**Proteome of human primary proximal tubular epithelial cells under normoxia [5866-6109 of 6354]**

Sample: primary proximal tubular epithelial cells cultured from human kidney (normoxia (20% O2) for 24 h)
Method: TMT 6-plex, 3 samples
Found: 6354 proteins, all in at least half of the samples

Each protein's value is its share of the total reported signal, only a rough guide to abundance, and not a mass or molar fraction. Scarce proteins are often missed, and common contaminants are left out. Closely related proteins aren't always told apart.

| Rank | Symbol | Description | Share (ppm) |
| --- | --- | --- | --- |
| 5866 | MTFR1 | Mitochondrial fission regulator 1 | 5.2 |
| 5867 | CYB5D2 | Neuferricin | 5.2 |
| 5868 | H2BC26 | Histone H2B type 3-B | 5.2 |
| 5869 | SREBF2 | Sterol regulatory element-binding protein 2 | 5.2 |
| 5870 | MEPCE | 7SK snRNA methylphosphate capping enzyme | 5.1 |
| 5871 | MOSPD3 | Motile sperm domain-containing protein 3 | 5.1 |
| 5872 | PPTC7 | Protein phosphatase PTC7 homolog | 5.1 |
| 5873 | CMTM4 | CKLF-like MARVEL transmembrane domain-containing protein 4 | 5.1 |
| 5874 | RNF11 | RING finger protein 11 | 5.1 |
| 5875 | RFXAP | Regulatory factor X-associated protein | 5.1 |
| 5876 | PAPOLA | Poly(A) polymerase alpha | 5.1 |
| 5877 | FAR2 | Fatty acyl-CoA reductase 2 | 5.1 |
| 5878 | RNPC3 | RNA-binding region-containing protein 3 | 5.1 |
| 5879 | RNASEH2B | Ribonuclease H2 subunit B | 5.1 |
| 5880 | MTERF1 | Transcription termination factor 1, mitochondrial | 5.1 |
| 5881 | CASP4 | Caspase-4 | 5.1 |
| 5882 | LIG4 | DNA ligase 4 | 5.1 |
| 5883 | CHCHD7 | Coiled-coil-helix-coiled-coil-helix domain-containing protein 7 | 5.1 |
| 5884 | PCYT2 | Ethanolamine-phosphate cytidylyltransferase | 5.1 |
| 5885 | CIAO2A | Cytosolic iron-sulfur assembly component 2A | 5.1 |
| 5886 | IFIT2 | Interferon-induced protein with tetratricopeptide repeats 2 | 5.1 |
| 5887 | PDCL3 | Phosducin-like protein 3 | 5 |
| 5888 | DUS3L | tRNA-dihydrouridine(47) synthase [NAD(P)(+)]-like | 5 |
| 5889 | SPHK2 | Sphingosine kinase 2 | 5 |
| 5890 | UBXN1 | UBX domain-containing protein 1 | 5 |
| 5891 | OPLAH | 5-oxoprolinase | 5 |
| 5892 | DMXL1 | DmX-like protein 1 | 5 |
| 5893 | MAP1LC3A | Microtubule-associated protein 1 light chain 3 alpha | 5 |
| 5894 | HELZ2 | 3'-5' exoribonuclease HELZ2 | 5 |
| 5895 | ELOVL1 | Very long chain fatty acid elongase 1 | 5 |
| 5896 | TRIM14 | Tripartite motif-containing protein 14 | 5 |
| 5897 | CLK1 | Dual specificity protein kinase CLK1 | 5 |
| 5898 | EP400 | E1A-binding protein p400 | 5 |
| 5899 | FAM195B | HCG1818442, isoform CRA_a | 5 |
| 5900 | SLFN11 | Schlafen family member 11 | 5 |
| 5901 | NHEJ1 | Non-homologous end-joining factor 1 | 5 |
| 5902 | ACY1 | Aminoacylase-1 | 5 |
| 5903 | COL5A2 | Collagen alpha-2(V) chain | 4.9 |
| 5904 | DRAM2 | DNA damage-regulated autophagy modulator protein 2 | 4.9 |
| 5905 | LRCH1 | Leucine-rich repeat and calponin homology domain-containing protein 1 | 4.9 |
| 5906 | PPP1CC | Serine/threonine-protein phosphatase PP1-gamma catalytic subunit | 4.9 |
| 5907 | PPP2R5C | Serine/threonine-protein phosphatase 2A 56 kDa regulatory subunit gamma isoform | 4.9 |
| 5908 | SYNE3 | Nesprin-3 | 4.9 |
| 5909 | TAB1 | TGF-beta-activated kinase 1 and MAP3K7-binding protein 1 | 4.9 |
| 5910 | GRK2 | Beta-adrenergic receptor kinase 1 | 4.9 |
| 5911 | PMS2 | Mismatch repair endonuclease PMS2 | 4.8 |
| 5912 | SEMA4C | Semaphorin-4C | 4.8 |
| 5913 | CDK2 | Cyclin-dependent kinase 2 | 4.8 |
| 5914 | LPIN1 | Phosphatidate phosphatase LPIN1 | 4.8 |
| 5915 | INTS7 | Integrator complex subunit 7 | 4.8 |
| 5916 | PRKD3 | Serine/threonine-protein kinase D3 | 4.8 |
| 5917 | TTC3 | E3 ubiquitin-protein ligase TTC3 | 4.8 |
| 5918 | MAFF | Transcription factor MafF | 4.8 |
| 5919 | PARP16 | Protein mono-ADP-ribosyltransferase PARP16 | 4.8 |
| 5920 | TLE5 | TLE family member 5 | 4.8 |
| 5921 | DNAAF5 | Dynein axonemal assembly factor 5 | 4.8 |
| 5922 | NAPB | Beta-soluble NSF attachment protein | 4.8 |
| 5923 | DEDD | Death effector domain containing, isoform CRA_b | 4.8 |
| 5924 | RABEP2 | Rab GTPase-binding effector protein 2 | 4.8 |
| 5925 | NAGS | N-acetylglutamate synthase, mitochondrial | 4.8 |
| 5926 | RAB39B | Ras-related protein Rab-39B | 4.8 |
| 5927 | PDXP | Chronophin | 4.8 |
| 5928 | CPEB2 | Cytoplasmic polyadenylation element-binding protein 2 | 4.7 |
| 5929 | CASP7 | Caspase-7 | 4.7 |
| 5930 | STRBP | Spermatid perinuclear RNA-binding protein | 4.7 |
| 5931 | USP40 | Ubiquitin carboxyl-terminal hydrolase 40 | 4.7 |
| 5932 | MLX | Max-like protein X | 4.7 |
| 5933 | ANGPTL4 | Angiopoietin-related protein 4 | 4.7 |
| 5934 | STK4 | Serine/threonine-protein kinase 4 | 4.7 |
| 5935 | TGFB2 | Transforming growth factor beta-2 proprotein | 4.7 |
| 5936 | UBE2V2 | Ubiquitin-conjugating enzyme E2 variant 2 | 4.7 |
| 5937 | OSBPL6 | Oxysterol-binding protein-related protein 6 | 4.7 |
| 5938 | SLC25A14 | Brain mitochondrial carrier protein 1 | 4.7 |
| 5939 | AMOT | Angiomotin | 4.7 |
| 5940 | ZNF34 | Zinc finger protein 34 | 4.7 |
| 5941 | RAB27B | Ras-related protein Rab-27B | 4.7 |
| 5942 | ALAD | Delta-aminolevulinic acid dehydratase | 4.6 |
| 5943 | NUDT3 | Diphosphoinositol polyphosphate phosphohydrolase 1 | 4.6 |
| 5944 | RGS17 | Regulator of G-protein signaling 17 | 4.6 |
| 5945 | ZNF618 | Zinc finger protein 618 | 4.6 |
| 5946 | SIPA1L3 | Signal-induced proliferation-associated 1-like protein 3 | 4.6 |
| 5947 | ZNF664 | Zinc finger protein 664 | 4.6 |
| 5948 | BCAS3 | BCAS3 microtubule associated cell migration factor | 4.6 |
| 5949 | ADISSP | Adipose-secreted signaling protein | 4.5 |
| 5950 | CHST3 | Carbohydrate sulfotransferase 3 | 4.5 |
| 5951 | DHFR | Dihydrofolate reductase | 4.5 |
| 5952 | ADAM12 | Disintegrin and metalloproteinase domain-containing protein 12 | 4.5 |
| 5953 | JPT1 | Jupiter microtubule associated homolog 1 | 4.5 |
| 5954 | IGFBP6 | Insulin-like growth factor-binding protein 6 | 4.5 |
| 5955 | NACC1 | Nucleus accumbens-associated protein 1 | 4.5 |
| 5956 | ARHGAP17 | Rho GTPase-activating protein 17 | 4.5 |
| 5957 | TPCN2 | Two pore channel protein 2 | 4.5 |
| 5958 | UBE4B | Ubiquitin conjugation factor E4 B | 4.5 |
| 5959 | SH3BP1 | SH3 domain-binding protein 1 | 4.5 |
| 5960 | UQCC4 | Ubiquinol-cytochrome c reductase complex assembly factor 4 | 4.5 |
| 5961 | ZFHX3 | Zinc finger homeobox protein 3 | 4.4 |
| 5962 | SNX16 | Sorting nexin-16 | 4.4 |
| 5963 | SYTL2 | Synaptotagmin-like protein 2 | 4.4 |
| 5964 | LRIG2 | Leucine-rich repeats and immunoglobulin-like domains protein 2 | 4.4 |
| 5965 | INTS14 | Integrator complex subunit 14 | 4.4 |
| 5966 | ITPRIPL2 | Inositol 1,4,5-trisphosphate receptor-interacting protein-like 2 | 4.4 |
| 5967 | RAB9B | Ras-related protein Rab-9B | 4.4 |
| 5968 | SLC2A10 | Solute carrier family 2, facilitated glucose transporter member 10 | 4.4 |
| 5969 | FAM169A | Soluble lamin-associated protein of 75 kDa | 4.4 |
| 5970 | HEXIM1 | Protein HEXIM1 | 4.4 |
| 5971 | WDR47 | WD repeat-containing protein 47 | 4.4 |
| 5972 | SEPTIN6 | Septin-6 | 4.3 |
| 5973 | SZT2 | KICSTOR complex protein SZT2 | 4.3 |
| 5974 | UHRF1 | E3 ubiquitin-protein ligase UHRF1 | 4.3 |
| 5975 | BTD | Biotinidase | 4.3 |
| 5976 | BEND7 | BEN domain-containing protein 7 | 4.3 |
| 5977 | BRPF3 | Bromodomain and PHD finger-containing protein 3 | 4.3 |
| 5978 | SMAD2 | Mothers against decapentaplegic homolog 2 | 4.3 |
| 5979 | SCRN2 | Secernin-2 | 4.3 |
| 5980 | GMPR | GMP reductase 1 | 4.3 |
| 5981 | ATP8A1 | Phospholipid-transporting ATPase IA | 4.3 |
| 5982 | GPRC5A | Retinoic acid-induced protein 3 | 4.3 |
| 5983 | JOSD1 | Josephin-1 | 4.3 |
| 5984 | RBBP5 | Retinoblastoma-binding protein 5 | 4.3 |
| 5985 | CHD6 | Chromodomain-helicase-DNA-binding protein 6 | 4.2 |
| 5986 | ANKRD46 | Ankyrin repeat domain-containing protein 46 | 4.2 |
| 5987 | CD274 | Programmed cell death 1 ligand 1 | 4.2 |
| 5988 | ZNF592 | Zinc finger protein 592 | 4.2 |
| 5989 | ZNF787 | Zinc finger protein 787 | 4.2 |
| 5990 | TMED8 | Protein TMED8 | 4.2 |
| 5991 | CDK5RAP2 | CDK5 regulatory subunit-associated protein 2 | 4.2 |
| 5992 | KAT8 | Histone acetyltransferase KAT8 | 4.2 |
| 5993 | HECTD3 | E3 ubiquitin-protein ligase HECTD3 | 4.2 |
| 5994 | TMEM128 | Transmembrane protein 128 | 4.2 |
| 5995 | RHOBTB3 | Rho-related BTB domain-containing protein 3 | 4.2 |
| 5996 | TRAPPC11 | Trafficking protein particle complex subunit 11 | 4.1 |
| 5997 | DHX32 | Putative pre-mRNA-splicing factor ATP-dependent RNA helicase DHX32 | 4.1 |
| 5998 | MIF4GD | MIF4G domain-containing protein | 4.1 |
| 5999 | POLR1D | DNA-directed RNA polymerases I and III subunit RPAC2 | 4.1 |
| 6000 | SKIC8 | Superkiller complex protein 8 | 4.1 |
| 6001 | MIGA2 | Mitoguardin 2 | 4.1 |
| 6002 | STAT5A | Signal transducer and activator of transcription 5A | 4.1 |
| 6003 | TAF4 | Transcription initiation factor TFIID subunit 4 | 4.1 |
| 6004 | ANK3 | Ankyrin-3 | 4.1 |
| 6005 | TEAD4 | Transcriptional enhancer factor TEF-3 | 4.1 |
| 6006 | ZBTB33 | Transcriptional regulator Kaiso | 4.1 |
| 6007 | RBKS | Ribokinase | 4.1 |
| 6008 | MTMR14 | Phosphatidylinositol-3,5-bisphosphate 3-phosphatase MTMR14 | 4 |
| 6009 | CDK10 | Cyclin-dependent kinase 10 | 4 |
| 6010 | C1R | Complement C1r subcomponent | 4 |
| 6011 | CSTF2T | Cleavage stimulation factor subunit 2 tau variant | 4 |
| 6012 | DMXL2 | DmX-like protein 2 | 4 |
| 6013 | GTF2H3 | General transcription factor IIH subunit 3 | 4 |
| 6014 | RBM4B | RNA-binding protein 4B | 4 |
| 6015 | ORAI3 | Protein orai-3 | 4 |
| 6016 | MID1 | E3 ubiquitin-protein ligase Midline-1 | 4 |
| 6017 | STX1B | Syntaxin-1B | 4 |
| 6018 | PPP4R2 | Serine/threonine-protein phosphatase 4 regulatory subunit 2 | 4 |
| 6019 | MIS12 | Protein MIS12 homolog | 4 |
| 6020 | CMTR2 | Cap-specific mRNA (nucleoside-2'-O-)-methyltransferase 2 | 4 |
| 6021 | DSTYK | Dual serine/threonine and tyrosine protein kinase | 4 |
| 6022 | ARHGEF11 | Rho guanine nucleotide exchange factor 11 | 3.9 |
| 6023 | PREX2 | Phosphatidylinositol 3,4,5-trisphosphate-dependent Rac exchanger 2 protein | 3.9 |
| 6024 | TRADD | Tumor necrosis factor receptor type 1-associated DEATH domain protein | 3.9 |
| 6025 | FAM241A | Uncharacterized protein FAM241A | 3.9 |
| 6026 | ABCB4 | Phosphatidylcholine translocator ABCB4 | 3.9 |
| 6027 | MYH14 | Myosin-14 | 3.9 |
| 6028 | ACBD4 | Acyl-CoA-binding domain-containing protein 4 | 3.9 |
| 6029 | BMPR1A | Bone morphogenetic protein receptor type-1A | 3.9 |
| 6030 | F2R | Proteinase-activated receptor 1 | 3.8 |
| 6031 | STAP2 | Signal-transducing adaptor protein 2 | 3.8 |
| 6032 | SCAPER | S phase cyclin A-associated protein in the endoplasmic reticulum | 3.8 |
| 6033 | NT5C2 | Cytosolic purine 5'-nucleotidase | 3.8 |
| 6034 | TMEM120B | Transmembrane protein 120B | 3.8 |
| 6035 | BEND3 | BEN domain-containing protein 3 | 3.8 |
| 6036 | MRAS | Ras-related protein M-Ras | 3.8 |
| 6037 | CCT6B | T-complex protein 1 subunit zeta-2 | 3.8 |
| 6038 | ENOSF1 | Mitochondrial enolase superfamily member 1 | 3.8 |
| 6039 | SMIM26 | Small integral membrane protein 26 | 3.7 |
| 6040 | PGS1 | CDP-diacylglycerol--glycerol-3-phosphate 3-phosphatidyltransferase, mitochondrial | 3.7 |
| 6041 | MITF | Microphthalmia-associated transcription factor | 3.7 |
| 6042 | KAT6B | Histone acetyltransferase KAT6B | 3.7 |
| 6043 | KIF3C | Kinesin-like protein KIF3C | 3.7 |
| 6044 | BLZF1 | Golgin-45 | 3.7 |
| 6045 | CRELD2 | Protein disulfide isomerase CRELD2 | 3.7 |
| 6046 | MED16 | Mediator of RNA polymerase II transcription subunit 16 | 3.7 |
| 6047 | PPP6R1 | Serine/threonine-protein phosphatase 6 regulatory subunit 1 | 3.6 |
| 6048 | GRK6 | G protein-coupled receptor kinase 6 | 3.6 |
| 6049 | COQ4 | Ubiquinone biosynthesis protein COQ4 homolog, mitochondrial | 3.6 |
| 6050 | RASAL1 | RasGAP-activating-like protein 1 | 3.6 |
| 6051 | STEAP2 | Metalloreductase STEAP2 | 3.6 |
| 6052 | VPS72 | Vacuolar protein sorting-associated protein 72 homolog | 3.6 |
| 6053 | LENG9 | Leukocyte receptor cluster member 9 | 3.6 |
| 6054 | RANBP3 | Ran-binding protein 3 | 3.6 |
| 6055 | CEP68 | Centrosomal protein of 68 kDa | 3.6 |
| 6056 | KLHL9 | Kelch-like protein 9 | 3.6 |
| 6057 | FAM73A | Protein FAM73A | 3.6 |
| 6058 | RCOR3 | REST corepressor 3 | 3.6 |
| 6059 | TBCK | TBC domain-containing protein kinase-like protein | 3.6 |
| 6060 | NLGN2 | Neuroligin-2 | 3.6 |
| 6061 | CLTCL1 | Clathrin heavy chain 2 | 3.6 |
| 6062 | NEK4 | Serine/threonine-protein kinase Nek4 | 3.6 |
| 6063 | TSSC1 | Protein TSSC1 | 3.6 |
| 6064 | ABCG2 | Broad substrate specificity ATP-binding cassette transporter ABCG2 | 3.6 |
| 6065 | HAT1 | Histone acetyltransferase type B catalytic subunit | 3.6 |
| 6066 | RXRA | Retinoic acid receptor RXR-alpha | 3.5 |
| 6067 | DOCK2 | Dedicator of cytokinesis protein 2 | 3.5 |
| 6068 | ARPIN | Arpin | 3.5 |
| 6069 | TRIM2 | Tripartite motif-containing protein 2 | 3.5 |
| 6070 | SLC7A6 | Y+L amino acid transporter 2 | 3.5 |
| 6071 | ERO1B | ERO1-like protein beta | 3.5 |
| 6072 | ERI1 | 3'-5' exoribonuclease 1 | 3.5 |
| 6073 | CAPN7 | Calpain-7 | 3.5 |
| 6074 | VPS37B | Vacuolar protein sorting-associated protein 37B | 3.5 |
| 6075 | MMTAG2 | Multiple myeloma tumor-associated protein 2 | 3.5 |
| 6076 | NPM3 | Nucleoplasmin-3 | 3.5 |
| 6077 | PTGER2 | Prostaglandin E2 receptor EP2 subtype | 3.5 |
| 6078 | HDAC6 | Protein deacetylase HDAC6 | 3.5 |
| 6079 | ARFIP2 | Arfaptin-2 | 3.5 |
| 6080 | YJU2 | Splicing factor YJU2 | 3.4 |
| 6081 | MSTO1 | Protein misato homolog 1 | 3.4 |
| 6082 | TNIK | TRAF2 and NCK-interacting protein kinase | 3.4 |
| 6083 | KCNJ15 | ATP-sensitive inward rectifier potassium channel 15 | 3.4 |
| 6084 | ZNF281 | Zinc finger protein 281 | 3.4 |
| 6085 | IRAK1 | Interleukin-1 receptor-associated kinase 1 | 3.3 |
| 6086 | VAMP4 | Vesicle-associated membrane protein 4 | 3.3 |
| 6087 | HOXA4 | Homeobox protein Hox-A4 | 3.3 |
| 6088 | COA4 | Cytochrome c oxidase assembly factor 4 homolog, mitochondrial | 3.3 |
| 6089 | CNOT4 | CCR4-NOT transcription complex subunit 4 | 3.3 |
| 6090 | HGD | Homogentisate 1,2-dioxygenase | 3.3 |
| 6091 | MMP24 | Matrix metalloproteinase-24 | 3.3 |
| 6092 | DSN1 | Kinetochore-associated protein DSN1 homolog | 3.3 |
| 6093 | FRMD4B | FERM domain-containing protein 4B | 3.3 |
| 6094 | PEX5 | Peroxisomal targeting signal 1 receptor | 3.3 |
| 6095 | ZBTB1 | Zinc finger and BTB domain-containing protein 1 | 3.2 |
| 6096 | PHACTR4 | Phosphatase and actin regulator 4 | 3.2 |
| 6097 | INSR | Insulin receptor | 3.2 |
| 6098 | GFPT2 | Glutamine--fructose-6-phosphate aminotransferase [isomerizing] 2 | 3.2 |
| 6099 | CHD7 | Chromodomain-helicase-DNA-binding protein 7 | 3.2 |
| 6100 | BABAM2 | BRISC and BRCA1-A complex member 2 | 3.2 |
| 6101 | ORMDL1 | ORM1-like protein 1 | 3.2 |
| 6102 | TOX4 | TOX high mobility group box family member 4 | 3.2 |
| 6103 | AP1AR | AP-1 complex-associated regulatory protein | 3.2 |
| 6104 | UNC119B | Protein unc-119 homolog B | 3.2 |
| 6105 | IGFBP2 | Insulin-like growth factor-binding protein 2 | 3.2 |
| 6106 | ACSM2B | Acyl-coenzyme A synthetase ACSM2B, mitochondrial | 3.2 |
| 6107 | PBX2 | Pre-B-cell leukemia transcription factor 2 | 3.1 |
| 6108 | TMEM39A | Transmembrane protein 39A | 3.1 |
| 6109 | ZBTB45 | Zinc finger and BTB domain-containing protein 45 | 3.1 |